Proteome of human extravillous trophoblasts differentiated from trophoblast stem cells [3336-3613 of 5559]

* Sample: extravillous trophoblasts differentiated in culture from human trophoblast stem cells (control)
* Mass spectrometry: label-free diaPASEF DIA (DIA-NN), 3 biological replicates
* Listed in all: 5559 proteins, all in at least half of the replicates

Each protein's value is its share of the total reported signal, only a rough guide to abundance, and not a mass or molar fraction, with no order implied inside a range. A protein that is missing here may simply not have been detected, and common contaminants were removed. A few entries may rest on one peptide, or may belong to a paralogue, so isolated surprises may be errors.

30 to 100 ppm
* AARS2, Alanine--tRNA ligase, mitochondrial [Q5JTZ9]
* ABCB7, Iron-sulfur clusters transporter ABCB7, mitochondrial [O75027]
* ABHD14B, Putative protein-lysine deacylase ABHD14B [Q96IU4]
* ABHD16A, Phosphatidylserine lipase ABHD16A [O95870]
* ABRAXAS2, BRISC complex subunit Abraxas 2 [Q15018]
* ACAP2, Arf-GAP with coiled-coil, ANK repeat and PH domain-containing protein 2 [Q15057]
* ACTN2, Alpha-actinin-2 [P35609]
* ACYP1, Acylphosphatase-1 [P07311]
* ADAM15, Disintegrin and metalloproteinase domain-containing protein 15 [Q13444]
* ADISSP, Adipose-secreted signaling protein [Q9GZN8]
* AFAP1, Actin filament-associated protein 1 [Q8N556]
* ALDOC, Fructose-bisphosphate aldolase C [P09972]
* ALG12, Dol-P-Man:Man(7)GlcNAc(2)-PP-Dol alpha-1,6-mannosyltransferase [Q9BV10]
* AMPD1/AMPD3, AMP deaminase 1 [P23109]
* ANXA8L1, Annexin A8-like protein 1 [Q5VT79]
* ARHGAP27, Rho GTPase-activating protein 27 [Q6ZUM4]
* ARHGEF16, Rho guanine nucleotide exchange factor 16 [Q5VV41]
* ARID1A, AT-rich interactive domain-containing protein 1A [O14497]
* ARMC10, Armadillo repeat-containing protein 10 [Q8N2F6]
* ARMCX3, Armadillo repeat-containing X-linked protein 3 [Q9UH62]
* ASCC1, Activating signal cointegrator 1 complex subunit 1 [Q8N9N2]
* ASH2L, Set1/Ash2 histone methyltransferase complex subunit ASH2 [Q9UBL3]
* ASPH, Aspartyl/asparaginyl beta-hydroxylase [Q12797]
* BET1, BET1 homolog [O15155]
* BET1L, BET1-like protein [Q9NYM9]
* BOP1, Ribosome biogenesis protein BOP1 [Q14137]
* BPHL, Serine hydrolase BPHL [Q86WA6]
* BRD4/BRD2/BRD3, Bromodomain-containing protein 4 [O60885]
* CCDC93, Coiled-coil domain-containing protein 93 [Q567U6]
* CCNB1, G2/mitotic-specific cyclin-B1 [P14635]
* CCNY, Cyclin-Y [Q8ND76]
* CDC16, Cell division cycle protein 16 homolog [Q13042]
* CDC34, Ubiquitin-conjugating enzyme E2 R1 [P49427]
* CDC42BPA/CDC42BPB, Serine/threonine-protein kinase MRCK alpha [Q5VT25]
* CDC42BPB, Serine/threonine-protein kinase MRCK beta [Q9Y5S2]
* CEBPB, CCAAT/enhancer-binding protein beta [P17676]
* CEBPZ, CCAAT/enhancer-binding protein zeta [Q03701]
* CHRAC1, Chromatin accessibility complex protein 1 [Q9NRG0]
* CLP1, Polyribonucleotide 5'-hydroxyl-kinase Clp1 [Q92989]
* CMC2, COX assembly mitochondrial protein 2 homolog [Q9NRP2]
* CMPK2, UMP-CMP kinase 2, mitochondrial [Q5EBM0]
* COG1, Conserved oligomeric Golgi complex subunit 1 [Q8WTW3]
* COMMD4, COMM domain-containing protein 4 [Q9H0A8]
* CPSF1, Cleavage and polyadenylation specificity factor subunit 1 [Q10570]
* CTDNEP1, CTD nuclear envelope phosphatase 1 [O95476]
* CWF19L1, CWF19-like protein 1 [Q69YN2]
* DCAF8, DDB1- and CUL4-associated factor 8 [Q5TAQ9]
* DCTN6, Dynactin subunit 6 [O00399]
* DCTPP1, dCTP pyrophosphatase 1 [Q9H773]
* DDA1, DET1- and DDB1-associated protein 1 [Q9BW61]
* DDX18, ATP-dependent RNA helicase DDX18 [Q9NVP1]
* DDX20, Probable ATP-dependent RNA helicase DDX20 [Q9UHI6]
* DDX54, ATP-dependent RNA helicase DDX54 [Q8TDD1]
* DENND2D, DENN domain-containing protein 2D [Q9H6A0]
* DGUOK, Deoxyguanosine kinase, mitochondrial [Q16854]
* DLX3, Homeobox protein DLX-3 [O60479]
* DMPK/CDC42BPA/CDC42BPB, Myotonin-protein kinase [Q09013]
* DNAJB4, DnaJ homolog subfamily B member 4 [Q9UDY4]
* DOCK6/DOCK7, Dedicator of cytokinesis protein 6 [Q96HP0]
* DOCK8/DOCK7, Dedicator of cytokinesis protein 8 [Q8NF50]
* DUSP12, Dual specificity protein phosphatase 12 [Q9UNI6]
* EFNA1, Ephrin-A1 [P20827]
* EIF1AY, Eukaryotic translation initiation factor 1A, Y-chromosomal [O14602]
* EIPR1, EARP and GARP complex-interacting protein 1 [Q53HC9]
* ELP3, Elongator complex protein 3 [Q9H9T3]
* EMG1, Ribosomal RNA small subunit methyltransferase NEP1 [Q92979]
* EPB41L1, Band 4.1-like protein 1 [Q9H4G0]
* EPHA2/EPHB2/EPHB3/…, Ephrin type-A receptor 2 [P29317]
* EXOC6B, Exocyst complex component 6B [Q9Y2D4]
* EXOSC2, Exosome complex component RRP4 [Q13868]
* EXOSC3, Exosome complex component RRP40 [Q9NQT5]
* EXOSC8, Exosome complex component RRP43 [Q96B26]
* EXOSC9, Exosome complex component RRP45 [Q06265]
* EXTL2, Exostosin-like 2 [Q9UBQ6]
* FAM234A, Protein FAM234A [Q9H0X4]
* FASTKD5, FAST kinase domain-containing protein 5, mitochondrial [Q7L8L6]
* FKBP10, Peptidyl-prolyl cis-trans isomerase FKBP10 [Q96AY3]
* FNBP1, Formin-binding protein 1 [Q96RU3]
* GATAD2A, Transcriptional repressor p66-alpha [Q86YP4]
* GBP2, Guanylate-binding protein 2 [P32456]
* GDE1, Glycerophosphodiester phosphodiesterase 1 [Q9NZC3]
* GNAL/GNAS, Guanine nucleotide-binding protein G(olf) subunit alpha [P38405]
* GTF3C3, General transcription factor 3C polypeptide 3 [Q9Y5Q9]
* GULP1, PTB domain-containing engulfment adapter protein 1 [Q9UBP9]
* HECTD3, E3 ubiquitin-protein ligase HECTD3 [Q5T447]
* HIC2, Hypermethylated in cancer 2 protein [Q96JB3]
* HID1, Protein HID1 [Q8IV36]
* HINT3, Adenosine 5'-monophosphoramidase HINT3 [Q9NQE9]
* HLA-H/HLA-A, Putative HLA class I histocompatibility antigen, alpha chain H [P01893]
* HMGCL, Hydroxymethylglutaryl-CoA lyase, mitochondrial [P35914]
* IFI35, Interferon-induced 35 kDa protein [P80217]
* IFIT3, Interferon-induced protein with tetratricopeptide repeats 3 [O14879]
* IFRD1, Interferon-related developmental regulator 1 [O00458]
* IK, Protein Red [Q13123]
* INTS11, Integrator complex subunit 11 [Q5TA45]
* ISCA1, Iron-sulfur cluster assembly 1 homolog, mitochondrial [Q9BUE6]
* KANK4, KN motif and ankyrin repeat domain-containing protein 4 [Q5T7N3]
* KIAA1671, Uncharacterized protein KIAA1671 [Q9BY89]
* L1CAM, Neural cell adhesion molecule L1 [P32004]
* LAMB2, Laminin subunit beta-2 [P55268]
* LANCL2, LanC-like protein 2 [Q9NS86]
* LRRC1, Leucine-rich repeat-containing protein 1 [Q9BTT6]
* LSM1, U6 snRNA-associated Sm-like protein LSm1 [O15116]
* LSM14A, Protein LSM14 homolog A [Q8ND56]
* LSM2, U6 snRNA-associated Sm-like protein LSm2 [Q9Y333]
* LYAR, Cell growth-regulating nucleolar protein [Q9NX58]
* MAN1B1, Endoplasmic reticulum mannosyl-oligosaccharide 1,2-alpha-mannosidase [Q9UKM7]
* MAP2K3, Dual specificity mitogen-activated protein kinase kinase 3 [P46734]
* MAP7D1, MAP7 domain-containing protein 1 [Q3KQU3]
* MAPKAPK2/PRKX/MAPKAPK3/…, MAP kinase-activated protein kinase 2 [P49137]
* MARK2, Serine/threonine-protein kinase MARK2 [Q7KZI7]
* MB21D2, Nucleotidyltransferase MB21D2 [Q8IYB1]
* MCEE, Methylmalonyl-CoA epimerase, mitochondrial [Q96PE7]
* MEST, Mesoderm-specific transcript homolog protein [Q5EB52]
* METTL1, tRNA (guanine-N(7)-)-methyltransferase [Q9UBP6]
* MGAT2, Alpha-1,6-mannosyl-glycoprotein 2-beta-N-acetylglucosaminyltransferase [Q10469]
* MICOS13, MICOS complex subunit MIC13 [Q5XKP0]
* MIEN1, Migration and invasion enhancer 1 [Q9BRT3]
* MRM3, rRNA methyltransferase 3, mitochondrial [Q9HC36]
* MRPL16, Large ribosomal subunit protein uL16m [Q9NX20]
* MRPL2, Large ribosomal subunit protein uL2m [Q5T653]
* MRPL48, Large ribosomal subunit protein mL48 [Q96GC5]
* MRPL55, Large ribosomal subunit protein mL55 [Q7Z7F7]
* MRPS12, Small ribosomal subunit protein uS12m [O15235]
* MRPS21, Small ribosomal subunit protein bS21m [P82921]
* MRPS9, Small ribosomal subunit protein uS9m [P82933]
* MT-ND6, NADH-ubiquinone oxidoreductase chain 6 [P03923]
* MYO1F/MYO1E, Unconventional myosin-If [O00160]
* MYPN/PALLD, Myopalladin [Q86TC9]
* NADK2, NAD kinase 2, mitochondrial [Q4G0N4]
* NAXD, ATP-dependent (S)-NAD(P)H-hydrate dehydratase [Q8IW45]
* NDUFB6, NADH dehydrogenase [ubiquinone] 1 beta subcomplex subunit 6 [O95139]
* NEMF, Ribosome quality control complex subunit NEMF [O60524]
* NGLY1, Peptide-N(4)-(N-acetyl-beta-glucosaminyl)asparagine amidase [Q96IV0]
* NLE1, Notchless protein homolog 1 [Q9NVX2]
* NMRAL1, NmrA-like family domain-containing protein 1 [Q9HBL8]
* NOP14, Nucleolar protein 14 [P78316]
* NOP16, Nucleolar protein 16 [Q9Y3C1]
* NSA2, Ribosome biogenesis protein NSA2 homolog [O95478]
* NUBP2, Cytosolic Fe-S cluster assembly factor NUBP2 [Q9Y5Y2]
* NUDT10/NUDT11/NUDT4/…, Diphosphoinositol polyphosphate phosphohydrolase 3-alpha [Q8NFP7]
* OGFOD1, Prolyl 3-hydroxylase OGFOD1 [Q8N543]
* OS9, Protein OS-9 [Q13438]
* PACS1, Phosphofurin acidic cluster sorting protein 1 [Q6VY07]
* PARD6B, Partitioning defective 6 homolog beta [Q9BYG5]
* PARP4, Protein mono-ADP-ribosyltransferase PARP4 [Q9UKK3]
* PCID2, PCI domain-containing protein 2 [Q5JVF3]
* PDCD11, Protein RRP5 homolog [Q14690]
* PDCL3, Phosducin-like protein 3 [Q9H2J4]
* PHKB, Phosphorylase b kinase regulatory subunit beta [Q93100]
* PHKG2, Phosphorylase b kinase gamma catalytic chain, liver/testis isoform [P15735]
* PIGK, GPI-anchor transamidase [Q92643]
* PKN2, Serine/threonine-protein kinase N2 [Q16513]
* PLRG1, Pleiotropic regulator 1 [O43660]
* PNKP, Bifunctional polynucleotide phosphatase/kinase [Q96T60]
* PNN, Pinin [Q9H307]
* PNPLA2, Patatin-like phospholipase domain-containing protein 2 [Q96AD5]
* PPIE, Peptidyl-prolyl cis-trans isomerase E [Q9UNP9]
* PPIL3, Peptidyl-prolyl cis-trans isomerase-like 3 [Q9H2H8]
* PRKCD, Protein kinase C delta type [Q05655]
* PRKCZ, Protein kinase C zeta type [Q05513]
* PRPF38B, Pre-mRNA-splicing factor 38B [Q5VTL8]
* PTEN, Phosphatidylinositol 3,4,5-trisphosphate 3-phosphatase and dual-specificity protein phosphatase PTEN [P60484]
* PUM3, Pumilio homolog 3 [Q15397]
* QTRT1, Queuine tRNA-ribosyltransferase catalytic subunit 1 [Q9BXR0]
* RAB22A, Ras-related protein Rab-22A [Q9UL26]
* RAB27A, Ras-related protein Rab-27A [P51159]
* RAB4B, Ras-related protein Rab-4B [P61018]
* RABL3, Rab-like protein 3 [Q5HYI8]
* RAP1GDS1, Rap1 GTPase-GDP dissociation stimulator 1 [P52306]
* RBM26, RNA-binding protein 26 [Q5T8P6]
* RCN3, Reticulocalbin-3 [Q96D15]
* REEP4, Receptor expression-enhancing protein 4 [Q9H6H4]
* RFC3, Replication factor C subunit 3 [P40938]
* RFT1, Man(5)GlcNAc(2)-PP-dolichol translocation protein RFT1 [Q96AA3]
* RIPOR2, Rho family-interacting cell polarization regulator 2 [Q9Y4F9]
* RMDN3, Regulator of microtubule dynamics protein 3 [Q96TC7]
* RNF213, E3 ubiquitin-protein ligase RNF213 [Q63HN8]
* ROMO1, Reactive oxygen species modulator 1 [P60602]
* RRS1, Ribosome biogenesis regulatory protein homolog [Q15050]
* RSRC2, Arginine/serine-rich coiled-coil protein 2 [Q7L4I2]
* RUFY3/RUFY2/RUFY1, Protein RUFY3 [Q7L099]
* SBNO2/SBNO1, Protein strawberry notch homolog 2 [Q9Y2G9]
* SCRN1, Secernin-1 [Q12765]
* SDAD1, Protein SDA1 homolog [Q9NVU7]
* SEC24B, Protein transport protein Sec24B [O95487]
* SEC61G, Protein transport protein Sec61 subunit gamma [P60059]
* SELENOK, Selenoprotein K [Q9Y6D0]
* SESN2, Sestrin-2 [P58004]
* SIN3A, Paired amphipathic helix protein Sin3a [Q96ST3]
* SKP2, S-phase kinase-associated protein 2 [Q13309]
* SLC25A16, Solute carrier family 25 member 16 [P16260]
* SLC35A1, CMP-sialic acid transporter [P78382]
* SLC38A9, Neutral amino acid transporter 9 [Q8NBW4]
* SLC40A1, Ferroportin [Q9NP59]
* SMDT1, Essential MCU regulator, mitochondrial [Q9H4I9]
* SMIM12, Small integral membrane protein 12 [Q96EX1]
* SMNDC1, Survival of motor neuron-related-splicing factor 30 [O75940]
* SMPDL3A, Cyclic GMP-AMP phosphodiesterase SMPDL3A [Q92484]
* SNX8, Sorting nexin-8 [Q9Y5X2]
* SPTB/SPTBN1, Spectrin beta chain, erythrocytic [P11277]
* SSU72, RNA polymerase II subunit A C-terminal domain phosphatase SSU72 [Q9NP77]
* STAM2, Signal transducing adapter molecule 2 [O75886]
* STAT5A/STAT5B, Signal transducer and activator of transcription 5A [P42229]
* STK4/STK3, Serine/threonine-protein kinase 4 [Q13043]
* SUOX, Sulfite oxidase, mitochondrial [P51687]
* SYNE1/SYNE2, Nesprin-1 [Q8NF91]
* TBK1, Serine/threonine-protein kinase TBK1 [Q9UHD2]
* TFB2M, Dimethyladenosine transferase 2, mitochondrial [Q9H5Q4]
* TFPI2, Tissue factor pathway inhibitor 2 [P48307]
* TGFB1, Transforming growth factor beta-1 proprotein [P01137]
* THOC2, THO complex subunit 2 [Q8NI27]
* TMEM41A, Transmembrane protein 41A [Q96HV5]
* TMOD2/TMOD3, Tropomodulin-2 [Q9NZR1]
* TMSB10, Thymosin beta-10 [P63313]
* TP53BP1, TP53-binding protein 1 [Q12888]
* TRAPPC12, Trafficking protein particle complex subunit 12 [Q8WVT3]
* TRMT1, tRNA (guanine(26)-N(2))-dimethyltransferase [Q9NXH9]
* TSPAN14, Tetraspanin-14 [Q8NG11]
* TSSC4, U5 small nuclear ribonucleoprotein TSSC4 [Q9Y5U2]
* TTC27, Tetratricopeptide repeat protein 27 [Q6P3X3]
* TTYH3, Protein tweety homolog 3 [Q9C0H2]
* TXNDC9, Thioredoxin domain-containing protein 9 [O14530]
* TXNRD2, Thioredoxin reductase 2, mitochondrial [Q9NNW7]
* TYRO3, Tyrosine-protein kinase receptor TYRO3 [Q06418]
* UBE4B, Ubiquitin conjugation factor E4 B [O95155]
* UBR5, E3 ubiquitin-protein ligase UBR5 [O95071]
* UBXN4, UBX domain-containing protein 4 [Q92575]
* USP16, Ubiquitin carboxyl-terminal hydrolase 16 [Q9Y5T5]
* UTRN, Utrophin [P46939]
* VPS52, Vacuolar protein sorting-associated protein 52 homolog [Q8N1B4]
* VWA8, von Willebrand factor A domain-containing protein 8 [A3KMH1]
* WASHC5, WASH complex subunit 5 [Q12768]
* WDR5, WD repeat-containing protein 5 [P61964]
* WDR55, WD repeat-containing protein 55 [Q9H6Y2]
* WDR6, tRNA (34-2'-O)-methyltransferase regulator WDR6 [Q9NNW5]
* ZC3HC1, Zinc finger C3HC-type protein 1 [Q86WB0]
* ZCCHC8, Zinc finger CCHC domain-containing protein 8 [Q6NZY4]
* ZNF593, Zinc finger protein 593 [O00488]
* ZNF706, Zinc finger protein 706 [Q9Y5V0]

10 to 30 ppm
* AARSD1, Alanyl-tRNA editing protein Aarsd1 [Q9BTE6]
* ADAMTS20, A disintegrin and metalloproteinase with thrombospondin motifs 20 [P59510]
* AMOT/AMOTL1, Angiomotin [Q4VCS5]
* AMPD3, AMP deaminase 3 [Q01432]
* ANKS1A, Ankyrin repeat and SAM domain-containing protein 1A [Q92625]
* AQR, RNA helicase aquarius [O60306]
* CCNK, Cyclin-K [O75909]
* CHLSN, Protein cholesin [Q9BRJ6]
* COMMD6, COMM domain-containing protein 6 [Q7Z4G1]
* DCAF1, DDB1- and CUL4-associated factor 1 [Q9Y4B6]
* DDX24, ATP-dependent RNA helicase DDX24 [Q9GZR7]
* FAHD2A, Oxaloacetate tautomerase FAHD2A, mitochondrial [Q96GK7]
* FAM83F, Protein FAM83F [Q8NEG4]
* GABPA, GA-binding protein alpha chain [Q06546]
* GLMN, Glomulin [Q92990]
* GTSF1, Gametocyte-specific factor 1 [Q8WW33]
* IFIH1, Interferon-induced helicase C domain-containing protein 1 [Q9BYX4]
* INTS13, Integrator complex subunit 13 [Q9NVM9]
* ITGB3, Integrin beta-3 [P05106]
* MRPS35, Small ribosomal subunit protein mS35 [P82673]
* NDUFA7, NADH dehydrogenase [ubiquinone] 1 alpha subcomplex subunit 7 [O95182]
* NELFB, Negative elongation factor B [Q8WX92]
* NOB1, RNA-binding protein NOB1 [Q9ULX3]
* NSUN4, 5-cytosine rRNA methyltransferase NSUN4 [Q96CB9]
* PAF1, RNA polymerase II-associated factor 1 homolog [Q8N7H5]
* PDS5B, Sister chromatid cohesion protein PDS5 homolog B [Q9NTI5]
* PIGBOS1, Protein PIGBOS1 [A0A0B4J2F0]
* PLEKHO2, Pleckstrin homology domain-containing family O member 2 [Q8TD55]
* PNPLA8, Calcium-independent phospholipase A2-gamma [Q9NP80]
* PRCP, Lysosomal Pro-X carboxypeptidase [P42785]
* SLC38A2, Sodium-coupled neutral amino acid symporter 2 [Q96QD8]
* SLTM, SAFB-like transcription modulator [Q9NWH9]
* TMEM165, Putative divalent cation/proton antiporter TMEM165 [Q9HC07]
* TRIP13, Pachytene checkpoint protein 2 homolog [Q15645]
* TYMS, Thymidylate synthase [P04818]
* UNC119B, Protein unc-119 homolog B [A6NIH7]
* UNC13D, Protein unc-13 homolog D [Q70J99]
* VPS53, Vacuolar protein sorting-associated protein 53 homolog [Q5VIR6]